## Membrane-associated proteome of Leishmania infantum stationary-phase promastigotes (rows 1–271 of 1903)

Leishmania infantum causes visceral leishmaniasis. Stationary-phase promastigotes, the insect-stage form grown in culture, were lysed in alkaline sodium carbonate and ultracentrifuged, and the insoluble pellet was kept as the membrane-associated fraction. The aim was to capture the hydrophobic proteins that whole-cell extracts tend to miss.

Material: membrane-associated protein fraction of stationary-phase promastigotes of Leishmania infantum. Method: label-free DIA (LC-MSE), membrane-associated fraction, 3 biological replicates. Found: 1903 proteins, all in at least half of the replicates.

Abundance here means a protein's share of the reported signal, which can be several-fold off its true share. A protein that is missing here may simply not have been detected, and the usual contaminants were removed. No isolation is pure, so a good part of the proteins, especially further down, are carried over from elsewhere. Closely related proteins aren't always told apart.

1. LmxM.13.0280, alpha tubulin	3.5%
2. LmxM.17.0080, elongation factor 1-alpha	1.6%
3. LmxM.08.1171, hypothetical protein	1.5%
4. LmxM.29.2980, glyceraldehyde 3-phosphate dehydrogenase, glycosomal	1.4%
5. LmxM.36.6290, glucose transporter 2	1.1%
6. LinJ.29.1090, hypothetical protein, conserved	0.85%
7. LmxM.11.1000, pyruvate phosphate dikinase, putative	0.73%
8. LmxM.19.0200, ADP,ATP carrier protein 1, mitochondrial precursor, putative	0.7%
9. LmxM.34.0400, 40S ribosomal protein S3A, putative	0.68%
10. LmxM.36.5940, A distinct subfamily of CDD/CDA-like deaminases, putative	0.68%
11. LmxM.34.1380, mitochondrial processing peptidase, beta subunit, putative	0.67%
12. LmxM.08_29.1800, 40S ribosomal protein S15A, putative	0.65%
13. LmxM.28.1200, luminal binding protein 1 (BiP), putative	0.64%
14. LmxM.12.0670, cytochrome oxidase subunit IV, putative	0.59%
15. LmxM.36.6940, protein disulfide isomerase 2	0.57%
16. LmxM.34.3700, glycosomal membrane protein	0.56%
17. LmxM.34.1540, rieske iron-sulfur protein, mitochondrial precursor, putative	0.55%
18. LmxM.31.0880, 60S ribosomal protein L18a, putative	0.53%
19. LmxM.10.0870, histone H3	0.53%
20. LmxM.34.2010, 40S ribosomal protein S6, putative	0.52%
21. LmxM.36.1260, fructose-1,6-bisphosphate aldolase	0.51%
22. LmxM.02.0450, voltage-dependent anion-selective channel, putative	0.5%
23. LmxM.29.2580, reticulon domain protein, 22 kDa potentially aggravating protein (paple22)	0.5%
24. LmxM.13.1220, 40S ribosomal protein S4, putative	0.48%
25. LmxM.21.0250, hexokinase, putative	0.48%
26. LmxM.08_29.2860, 40S ribosomal protein S19-like protein	0.46%
27. LmxM.32.2060, hypothetical protein, conserved	0.45%
28. LmxM.36.0180, elongation factor 2	0.45%
29. LmxM.23.1020, hypothetical protein, unknown function	0.44%
30. LmxM.08_29.1720, histone H2A, putative	0.44%
31. LmxM.15.0010, histone H4	0.43%
32. LmxM.27.2020, D-lactate dehydrogenase-like protein	0.43%
33. LmxM.08.1100, hypothetical protein, conserved	0.4%
34. LmxM.33.2580, ALBA-domain protein 3	0.4%
35. LmxM.01.0490, long-chain-fatty-acid-CoA ligase, putative	0.38%
36. LmxM.05.0500, ATP synthase F1, alpha subunit, putative	0.38%
37. LmxM.34.0370, ATP-dependent DEAD-box RNA helicase, putative	0.38%
38. LinJ.25.1210, ATP synthase subunit beta, mitochondrial, putative	0.38%
39. LmxM.34.1180, NADH-dependent fumarate reductase, putative	0.37%
40. LmxM.32.0312, heat shock protein 83-1	0.37%
41. LmxM.27.1810, Phosphoenolpyruvate carboxykinase	0.37%
42. LmxM.33.0010, short chain dehydrogenase, putative	0.36%
43. LmxM.34.0140, hypothetical protein, conserved	0.36%
44. LmxM.31.2690, ribosomal protein L27, putative	0.36%
45. LmxM.22.1520, 40S ribosomal protein L14, putative	0.36%
46. LinJ.32.3330, ribosomal protein L3, putative	0.35%
47. LinJ.20.1620, ribosomal protein S11 homolog	0.34%
48. LmxM.32.1070, hypothetical protein, unknown function	0.34%
49. LmxM.15.0200, 60S ribosomal protein L13a, putative	0.34%
50. LmxM.19.1160, hypothetical protein, conserved	0.33%
51. LmxM.27.0490, cysteine peptidase, Clan CA, family C2, putative	0.32%
52. LmxM.04.0950, hypothetical protein	0.32%
53. LmxM.02.0460, Mitochondrial outer membrane protein porin, putative	0.32%
54. LmxM.08_29.2460, 60S ribosomal protein L13, putative	0.31%
55. LmxM.06.0410, 60S ribosomal protein L19, putative	0.31%
56. LmxM.30.1640, thiolase protein-like protein	0.31%
57. LinJ.36.2480, glyceraldehyde 3-phosphate dehydrogenase, cytosolic	0.31%
58. LmxM.36.0980, 40S ribosomal protein S10, putative	0.3%
59. LmxM.26.1710, cytochrome c oxidase subunit V, putative	0.29%
60. LinJ.05.1140, V-type proton ATPase subunit D, putative	0.28%
61. LmxM.31.0400, ATP-dependent RNA helicase HEL67	0.28%
62. LmxM.04.1230, actin	0.28%
63. LmxM.31.3610, hypothetical protein, conserved	0.28%
64. LmxM.36.2380, sterol 24-c-methyltransferase, putative	0.27%
65. LmxM.34.4430, mitochondrial phosphate transporter, putative	0.27%
66. LmxM.10.0910, small GTP-binding protein Rab11, putative	0.27%
67. LmxM.27.1895, hypothetical protein, conserved	0.27%
68. LmxM.01.0770, Eukaryotic initiation factor 4A-1	0.26%
69. LmxM.20.0100, phosphoglycerate kinase C, glycosomal	0.26%
70. LinJ.07.0210, cytochrome c1, heme protein, mitochondrial, putative	0.26%
71. LmxM.36.2950, succinyl-CoA ligase	0.26%
72. LmxM.15.0950, 40S ribosomal protein S3, putative	0.26%
73. LmxM.21.0340, mitochondrial processing peptidase alpha subunit, putative	0.26%
74. LmxM.36.1100, ribosomal protein L24, putative	0.25%
75. LmxM.16.1610, prohibitin, putative	0.25%
76. LmxM.25.1770, 3-oxo-5-alpha-steroid 4-dehydrogenase, putative	0.25%
77. LmxM.23.0640, hypothetical protein, conserved	0.25%
78. LmxM.26.2000, methyltransferase domain containing protein, putative	0.24%
79. LmxM.29.0850, surface protein amastin, putative	0.24%
80. LmxM.33.0990, p-glycoprotein	0.24%
81. LmxM.20.1310, small myristoylated protein 1	0.23%
82. LmxM.09.1490, cytochrome b5-like protein, putative	0.23%
83. LmxM.18.1380, pyruvate dehydrogenase E1 component alpha subunit, putative	0.23%
84. LmxM.07.0510, 60S ribosomal protein L7a, putative	0.23%
85. LinJ.35.0240, 60S ribosomal protein L30	0.23%
86. LmxM.22.1460, i/6 autoantigen-like protein	0.23%
87. LmxM.28.2770, heat-shock protein hsp70, putative	0.23%
88. LinJ.31.2890, ADP-ribosylation factor, putative	0.23%
89. LmxM.30.1290, multidrug resistance protein, copy 1-like protein	0.22%
90. LmxM.29.0120, alkyl dihydroxyacetonephosphate synthase	0.22%
91. LmxM.26.0170, 60S ribosomal protein L7, putative	0.22%
92. LinJ.35.1190, NADH-dependent fumarate reductase, putative	0.22%
93. LmxM.21.1555, hypothetical protein, conserved	0.22%
94. LmxM.05.1040, stomatin-like protein	0.22%
95. LmxM.32.2270, hypothetical protein, conserved	0.21%
96. LmxM.11.1130, 60S ribosomal protein L28, putative	0.21%
97. LmxM.18.1510, P-type H+-ATPase, putative	0.21%
98. LmxM.25.1710, pyruvate dehydrogenase E1 beta subunit, putative	0.21%
99. LmxM.08_29.1090, ribosomal protein L1a, putative	0.21%
100. LmxM.27.0760, ras-related protein RAB1A, putative	0.21%
101. LinJ.35.3750, glycosomal membrane protein	0.21%
102. LmxM.28.2170, Mitochondrial import receptor subunit ATOM69, putative	0.2%
103. LmxM.08_29.0760, heat shock protein 90, putative	0.2%
104. LinJ.01.0430, ribosomal protein S7, putative	0.2%
105. LmxM.31.0230, dynein light chain, flagellar outer arm, putative	0.2%
106. LmxM.36.2030, chaperonin HSP60, mitochondrial precursor	0.2%
107. LmxM.15.1010, glutamate dehydrogenase	0.2%
108. LmxM.34.0070, prohibitin, putative	0.2%
109. LinJ.27.1710, Phosphoenolpyruvate carboxykinase	0.2%
110. LmxM.36.1250, 40S ribosomal protein S9, putative	0.2%
111. LmxM.23.0020, hypothetical protein, conserved	0.2%
112. LmxM.24.1560, hypothetical protein, conserved	0.2%
113. LinJ.28.2600, 2-oxoglutarate dehydrogenase, E2 component, dihydrolipoamide succinyltransferase, putative	0.2%
114. LmxM.11.0970, 40S ribosomal protein S5	0.19%
115. LmxM.36.0480, hypothetical protein, conserved	0.19%
116. LmxM.14.1440, cytoskeleton associated protein, putative	0.19%
117. LmxM.18.0820, hypothetical protein, conserved	0.19%
118. LinJ.35.2790, galactokinase-like protein	0.19%
119. LmxM.16.0550, orotidine-5-phosphate decarboxylase/orotate phosphoribosyltransferase, putative	0.18%
120. LmxM.31.2951, nucleoside diphosphate kinase b	0.18%
121. LmxM.11.1100, Lanosterol 14-alpha demethylase	0.18%
122. LmxM.36.1630, clathrin heavy chain, putative	0.18%
123. LinJ.31.1060, hypothetical protein, conserved	0.17%
124. LmxM.01.0050, carboxylase, putative	0.17%
125. LmxM.33.4010, hypothetical protein, conserved	0.17%
126. LmxM.29.3150, Translocon-associated protein beta (TRAPB), putative	0.17%
127. LmxM.13.0870, mitochondrial processing peptidase alpha subunit, putative	0.17%
128. LmxM.36.0940, 40S ribosomal protein S18, putative	0.17%
129. LmxM.27.0650, hypothetical protein, conserved	0.17%
130. LmxM.25.1120, aldehyde dehydrogenase, mitochondrial precursor	0.17%
131. LmxM.21.1050, 60S ribosomal protein L9, putative	0.17%
132. LmxM.26.1100, hypothetical protein, conserved	0.17%
133. LinJ.30.3150, S-adenosylmethionine decarboxylase	0.17%
134. LmxM.34.4130, polyadenylate-binding protein 2	0.16%
135. LmxM.31.3900, 60S ribosomal protein L8, putative	0.16%
136. LmxM.31.2820, proteasome regulatory non-ATP-ase subunit, putative	0.16%
137. LmxM.02.0310, Soluble NSF attachment protein, SNAP, putative	0.16%
138. LinJ.30.3240, ribosomal protein S26, putative	0.16%
139. LmxM.21.1710, cytochrome c oxidase subunit VI, putative	0.16%
140. LmxM.22.0730, cytoskeleton associated protein, putative	0.16%
141. LmxM.34.1330, thioredoxin, putative	0.16%
142. LmxM.32.3210, beta prime cop protein, putative	0.16%
143. LinJ.30.3650, 40S ribosomal protein S14	0.16%
144. LmxM.34.0980, aldose 1-epimerase-like protein	0.16%
145. LmxM.25.2130, succinyl-CoA synthetase alpha subunit, putative	0.15%
146. LmxM.31.3270, chaperonin alpha subunit, putative	0.15%
147. LmxM.32.3150, 40S ribosomal protein S13, putative	0.15%
148. LmxM.14.1160, enolase	0.15%
149. LmxM.08_29.1750, paraflagellar rod protein 1D, putative	0.15%
150. LmxM.30.2970, acetyl-CoA carboxylase	0.15%
151. LmxM.11.0350, 14-3-3 protein 2, putative	0.15%
152. LmxM.33.3880, dynein heavy chain, putative	0.15%
153. LmxM.08_29.1570, metallo-peptidase, Clan MH, Family M18	0.15%
154. LmxM.14.0650, fatty acid elongase, putative	0.15%
155. LmxM.26.1960, hypothetical protein, conserved	0.15%
156. LmxM.30.2580, ubiquinol-cytochrome-c reductase-like protein	0.15%
157. LmxM.21.1060, 40S ribosomal protein S23, putative	0.15%, seen in 2 of 3
158. LinJ.36.1700, clathrin heavy chain, putative	0.15%
159. LmxM.09.1050, MSP (Major sperm protein) domain containing protein, putative	0.15%
160. LmxM.10.0070, ribosomal protein l35a, putative	0.15%
161. LmxM.34.1230, short chain dehydrogenase, putative	0.14%
162. LmxM.03.0230, long chain fatty Acyl CoA synthetase, putative	0.14%
163. LinJ.03.0150, ATP-binding cassette protein subfamily F, member 1, putative	0.14%
164. LmxM.30.0440, cytoskeleton-associated protein CAP5.5, putative	0.14%
165. LinJ.13.0760, mitochondrial processing peptidase alpha subunit, putative	0.14%
166. LmxM.24.2080, 40S ribosomal protein S8, putative	0.14%
167. LmxM.03.0980, Eukaryotic translation initiation factor 2 subunit alpha	0.14%
168. LmxM.32.1150, pumilio protein, putative	0.14%
169. LmxM.34.1110, Rdx family, putative	0.14%
170. LmxM.10.0470, GP63, leishmanolysin	0.13%
171. LmxM.16.0590, carbamoyl-phosphate synthase, putative	0.13%
172. LmxM.25.0560, hypothetical protein, conserved	0.13%
173. LmxM.28.2510, acyl-CoA dehydrogenase, putative	0.13%
174. LmxM.11.1030, hypothetical protein, conserved	0.13%
175. LinJ.15.0090, ATP-dependent protease ATPase subunit HslU1, putative	0.13%
176. LmxM.32.2340, succinyl-coA:3-ketoacid-coenzyme A transferase, mitochondrial precursor, putative	0.13%
177. LmxM.28.2740a, hypothetical protein	0.13%
178. LmxM.33.0440, ribosomal protein S25	0.13%
179. LmxM.36.6995, cytochrome oxidase subunit IX, putative	0.13%
180. LmxM.34.3100, ATP-dependent RNA helicase, putative	0.12%
181. LmxM.21.1860, beta tubulin	0.12%
182. LmxM.27.0930, isovaleryl-coA dehydrogenase, putative	0.12%
183. LmxM.30.0160, DNA-directed RNA polymerase II subunit 2, putative	0.12%
184. LmxM.08_29.2510, ATP-dependent 6-phosphofructokinase, glycosomal	0.12%
185. LmxM.19.0100, fibrillarin, putative	0.12%
186. LmxM.08_29.2140, C-8 sterol isomerase-like protein	0.12%
187. LmxM.34.1850, ER--golgi transport protein gp25L, putative	0.12%
188. LmxM.09.0891, polyubiquitin, putative	0.12%
189. LmxM.22.1410, centrin-4, putative	0.12%
190. LmxM.16.0760, transaldolase, putative	0.12%
191. LmxM.04.0470, 60S ribosomal protein L11 (L5, L16)	0.12%
192. LmxM.22.0570, proteasome regulatory ATPase subunit 1, putative	0.12%
193. LinJ.09.1020, elongation factor-1 gamma	0.12%
194. LinJ.36.6260, l6202.3-like protein	0.12%
195. LmxM.36.5120, 40S ribosomal protein SA, putative	0.12%
196. LmxM.23.1220, T-complex protein 1, gamma subunit, putative	0.12%
197. LmxM.30.3180, histone H4	0.12%
198. LinJ.35.4340, Present in the outer mitochondrial membrane proteome 6	0.12%
199. LmxM.34.1480, arginase	0.12%
200. LmxM.11.0100, seryl-tRNA synthetase	0.12%
201. LmxM.33.4130, Protein of unknown function (DUF1620), putative	0.11%
202. LmxM.34.4860, Mitochondrial import receptor subunit ATOM40, putative	0.11%
203. LmxM.33.3660, transmembrane/endomembrane-like protein	0.11%
204. LmxM.34.0030, pyruvate kinase, putative	0.11%
205. LmxM.33.0110, adenylate kinase, putative	0.11%
206. LinJ.30.3740, hypothetical protein, conserved	0.11%
207. LmxM.13.1650, dynein heavy chain, putative	0.11%
208. LmxM.16.0120, hypothetical protein, conserved	0.11%
209. LinJ.29.2310, dynamin-1-like protein	0.11%
210. LinJ.36.2140, chaperonin HSP60, mitochondrial precursor	0.11%
211. LinJ.10.0310, isocitrate dehydrogenase	0.11%
212. LmxM.13.0560, 60S ribosomal protein L18, putative	0.11%
213. LmxM.02.0250, hypothetical protein, conserved	0.1%
214. LmxM.19.0710, glycosomal malate dehydrogenase	0.1%
215. LmxM.33.1490, hypothetical protein, conserved	0.1%
216. LmxM.16.0460, 60S ribosomal protein L21, putative	0.1%
217. LmxM.06.0730, threonine ammonia-lyase	0.1%
218. LmxM.36.2360, tyrosine aminotransferase, putative	0.1%
219. LmxM.18.1130, Ras-related protein Rab5A, putative	0.1%
220. LmxM.24.0420, ubiquitin carboxyl-terminal hydrolase, putative,cysteine peptidase, Clan CA, family C12, putative	0.1%
221. LmxM.13.0430, Flagellar radial spoke protein 4/6	0.1%
222. LmxM.36.3910, S-adenosylhomocysteine hydrolase	0.1%
223. LmxM.34.2080, calcium motive p-type ATPase, putative	0.1%
224. LmxM.36.4230, paraflagellar rod component, putative	0.1%
225. LinJ.05.0490, hypothetical protein, conserved	0.099%
226. LmxM.23.0260, argininosuccinate synthase, putative	0.099%
227. LmxM.07.0800, flavoprotein subunit-like protein	0.099%
228. LmxM.13.0570, 40S ribosomal protein S12, putative	0.099%
229. LinJ.25.1680, hypothetical protein, conserved	0.099%
230. LmxM.17.0120, hypothetical protein, conserved	0.098%
231. LmxM.32.2440, hypothetical protein, conserved	0.097%
232. LmxM.16.0230, protein tyrosine phosphatase-like protein	0.096%
233. LmxM.24.2060, transketolase, putative	0.096%
234. LmxM.29.3360, calmodulin-related protein, putative	0.096%
235. LmxM.15.0990, succinate dehydrogenase, putative	0.095%
236. LmxM.23.1310, dynein heavy chain, putative	0.095%
237. LmxM.34.4880, TPR repeat, putative	0.094%
238. LmxM.36.4990, tubulin delta chain	0.094%
239. LmxM.10.0945, Archaic translocase of outer membrane 12 kDa subunit, putative	0.094%
240. LmxM.04.0630, hypothetical protein, conserved	0.094%
241. LmxM.11.0630, metallo-peptidase, Clan MF, Family M17	0.094%
242. LinJ.25.1170, cytochrome oxidase subunit VII	0.094%
243. LmxM.17.0870, hypothetical protein, conserved	0.094%
244. LmxM.36.5180, aldehyde dehydrogenase, putative	0.093%
245. LinJ.13.1390, dynein heavy chain, putative	0.092%
246. LinJ.29.1000, LETM1 and EF-hand domain-containing protein 1, putative	0.092%
247. LmxM.08_29.1300, hypothetical protein, conserved	0.091%
248. LmxM.07.1160, amino acid transporter 19, putative	0.091%
249. LmxM.19.1005, 4-coumarate:coa ligase-like protein	0.091%
250. LmxM.13.0450, ALBA-domain protein 1	0.09%
251. LinJ.30.3250, hypothetical protein, conserved	0.09%
252. LmxM.27.2400, heat shock protein DNAJ, putative	0.09%
253. LmxM.22.0080, heat shock protein DNAJ, putative	0.089%
254. LmxM.17.0010, eukaryotic translation initiation factor 3 subunit a	0.089%
255. LmxM.36.5100, hypothetical protein, conserved	0.089%
256. LinJ.25.1300, hypothetical protein, conserved	0.089%
257. LmxM.23.0690, 3-ketoacyl-CoA thiolase-like protein	0.089%
258. LmxM.33.0070, ascorbate peroxidase, putative	0.089%
259. LmxM.34.3760, 60S ribosomal protein L27A/L29, putative	0.089%
260. LmxM.02.0370, proteasome regulatory non-ATPase subunit 6, putative	0.088%
261. LinJ.21.1820, ATP-dependent RNA helicase SUB2, putative	0.088%
262. LinJ.35.5300, isopentenyl-diphosphate delta-isomerase (type II), putative	0.088%
263. LmxM.23.0220, p-glycoprotein, putative	0.087%
264. LinJ.30.0940, adenosine kinase, putative	0.087%
265. LmxM.28.2555, 40S ribosomal protein S17, putative	0.087%
266. LmxM.34.2730, acyl-CoA dehydrogenase, putative	0.087%
267. LmxM.09.1010, Present in the outer mitochondrial membrane proteome 10	0.087%
268. LmxM.10.0210, nucleolar protein 56, putative	0.086%
269. LmxM.30.0930, sodium stibogluconate resistance protein, putative	0.086%
270. LmxM.28.0930, Mitochondrial import receptor subunit ATOM46, putative	0.086%
271. LmxM.31.1820, iron superoxide dismutase, putative	0.085%

Transporters and membrane-embedded proteins rank high, including glucose transporter 2, the mitochondrial ADP/ATP carrier, the voltage-dependent anion channel and a reticulon-domain protein. Tubulin, ribosomal proteins and histones are also prominent, as expected in a carbonate pellet that also collects cytoskeleton, ribosomes and chromatin, so this is a crude fraction rather than purified plasma membrane. Many identifiers are those of orthologs in the closely related Leishmania mexicana genome.